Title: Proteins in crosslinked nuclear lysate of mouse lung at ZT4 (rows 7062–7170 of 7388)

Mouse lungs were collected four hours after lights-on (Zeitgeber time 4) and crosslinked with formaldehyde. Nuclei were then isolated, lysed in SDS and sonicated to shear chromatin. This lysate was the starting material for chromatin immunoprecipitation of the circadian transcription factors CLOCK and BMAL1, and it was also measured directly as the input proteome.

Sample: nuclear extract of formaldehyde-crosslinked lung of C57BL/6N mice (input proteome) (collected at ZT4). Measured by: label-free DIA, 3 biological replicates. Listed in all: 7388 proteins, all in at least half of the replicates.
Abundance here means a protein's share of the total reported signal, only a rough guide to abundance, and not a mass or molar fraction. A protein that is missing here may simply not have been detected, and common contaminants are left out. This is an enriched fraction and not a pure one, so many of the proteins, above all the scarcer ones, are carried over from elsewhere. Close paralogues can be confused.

7062. Gtpbp10 [Q8K013]  2.2 ppm
7063. Alkbh6 [Q8K2U2]  2.2 ppm
7064. Imp3 [Q921Y2]  2.1 ppm
7065. Tmem176a [Q9DCS1]  2.1 ppm
7066. Cnnm2 [Q3TWN3]  2.1 ppm
7067. Maskbp3 [F6RUI8]  2.1 ppm
7068. Znf800 [Q0VEE6]  2.1 ppm
7069. Morf4l2 [Q9R0Q4]  2.1 ppm
7070. Blnk [Q9QUN3]  2.1 ppm
7071. Mlx [O08609]  2.1 ppm
7072. Sptbn4 [Q91ZE6]  2.1 ppm
7073. Ptpn2 [Q06180]  2.1 ppm
7074. Tyw5 [A2RSX7]  2.1 ppm
7075. Ift27 [Q9D0P8]  2.1 ppm
7076. Mzt2 [Q9CQ25]  2.1 ppm
7077. Znf771 [Q8BJ90]  2.1 ppm
7078. Cfap53 [Q9D439]  2.1 ppm
7079. Alox5 [P48999]  2.1 ppm
7080. Pnisr [A2AJT4]  2.1 ppm
7081. Ireb2 [Q811J3]  2.1 ppm
7082. Haus1 [Q8BHX1]  2.1 ppm
7083. Chlsn [Q9CXL3]  2.1 ppm
7084. Naaladl2 [A0A0N4SUJ3]  2.1 ppm
7085. 2310061I04Rik [B8JJ66]  2.1 ppm
7086. Ptms [Q9D0J8]  2.1 ppm
7087. Dtx3 [Q80V91]  2.1 ppm
7088. Morc2a [Q69ZX6]  2.1 ppm
7089. Znf629 [Q6A085]  2.1 ppm
7090. Ogfod2 [Q9CQ04]  2.1 ppm
7091. Stxbp4 [Q9WV89]  2.1 ppm
7092. Ranbp6 [Q8BIV3]  2 ppm
7093. Brpf1 [B2RRD7]  2 ppm
7094. Rffl [Q6ZQM0]  2 ppm
7095. Ccdc180 [J3QNE4]  2 ppm
7096. Kazn [Q69ZS8]  2 ppm
7097. Btnl10 [Q9JK39]  2 ppm
7098. Dnmbp [Q6TXD4]  2 ppm
7099. N4bp2 [F8VQG7]  2 ppm
7100. Sos2 [Q02384]  2 ppm
7101. Trmt6 [Q8CE96]  2 ppm
7102. Pias1 [O88907]  2 ppm
7103. Sbk2 [P0C5K1]  2 ppm
7104. Ovca2 [Q9D7E3]  2 ppm
7105. Ier3ip1 [Q9CR20]  2 ppm
7106. Mecom [P14404]  2 ppm
7107. Rapgef1 [A1L338]  2 ppm
7108. Cd40 [P27512]  2 ppm
7109. Nol7 [Q9D7Z3]  2 ppm
7110. Bbs5 [Q9CZQ9]  2 ppm
7111. Usp2 [O88623]  2 ppm
7112. Tmem40 [Q4FJU9]  2 ppm
7113. Prkag2 [Q91WG5]  2 ppm
7114. Impa2 [Q91UZ5]  2 ppm
7115. Comtd1 [Q8BIG7]  2 ppm
7116. Eva1a [Q91WM6]  2 ppm
7117. Gm17949 [A0A1B0GRV7]  2 ppm
7118. Trim44 [Q9QXA7]  2 ppm
7119. Cript [O70333]  1.9 ppm
7120. Adcy8 [P97490]  1.9 ppm
7121. Phf20l1 [Q8CCJ9]  1.9 ppm
7122. Fra10ac1 [Q8BP78]  1.9 ppm
7123. Mapk7 [Q9WVS8]  1.9 ppm
7124. Sp4 [Q62445]  1.9 ppm
7125. Prkdc [P97313]  1.9 ppm
7126. Patz1 [Q5NBY9]  1.9 ppm
7127. Card10 [P58660]  1.9 ppm
7128. Per1 [O35973]  1.9 ppm
7129. Atg9a [Q68FE2]  1.9 ppm
7130. Klhl25 [Q8R2P1]  1.9 ppm
7131. Plgrkt [Q9D3P8]  1.9 ppm
7132. Ccpg1 [Q640L3]  1.9 ppm
7133. Ogfrl1 [Q8VE52]  1.9 ppm
7134. Cir1 [Q9DA19]  1.9 ppm
7135. Nmnat1 [Q9EPA7]  1.9 ppm
7136. Ankrd39 [Q9D2X0]  1.9 ppm
7137. Asb13 [Q8VBX0]  1.9 ppm
7138. Zfp41 [Q02526]  1.9 ppm
7139. Adamts1 [P97857]  1.8 ppm
7140. Slc33a1 [Q99J27]  1.8 ppm
7141. Rab25 [Q9WTL2]  1.8 ppm
7142. Cdc27 [A2A6Q5]  1.8 ppm
7143. Fgfr3 [Q61851]  1.8 ppm
7144. Fmn1 [Q05860]  1.8 ppm
7145. Grcc10 [O35127]  1.8 ppm
7146. Rmnd1 [Q8CI78]  1.8 ppm
7147. Traf4 [Q61382]  1.8 ppm
7148. Rfx5 [Q9JL61]  1.8 ppm
7149. Ap5z1 [Q3U829]  1.8 ppm
7150. Mnt [O08789]  1.8 ppm
7151. Znf654 [Q9DAU9]  1.8 ppm
7152. Traf7 [Q922B6]  1.8 ppm
7153. Plekhm2 [Q80TQ5]  1.8 ppm
7154. Ncoa6 [Q9JL19]  1.8 ppm
7155. Vrk2 [Q8BN21]  1.8 ppm
7156. Dhodh [O35435]  1.8 ppm
7157. Rem2 [Q8VEL9]  1.8 ppm
7158. Igkv4-59 [A0A0B4J1I5]  1.8 ppm
7159. Ripor3 [A1L3T7]  1.8 ppm
7160. Pigb [Q9JJQ0]  1.8 ppm
7161. Proz [Q9CQW3]  1.8 ppm
7162. 1600014C10Rik [A0A0U1RNT4]  1.8 ppm
7163. Lrrc14 [Q8VC16]  1.7 ppm
7164. Cdc34 [Q8CFI2]  1.7 ppm
7165. Fgd6 [Q69ZL1]  1.7 ppm
7166. Tdrp [Q8C5P7]  1.7 ppm
7167. Prr15 [Q9D1T5]  1.7 ppm
7168. Abca7 [Q91V24]  1.7 ppm
7169. Ppan [Q91YU8]  1.7 ppm
7170. Smg6 [P61406]  1.7 ppm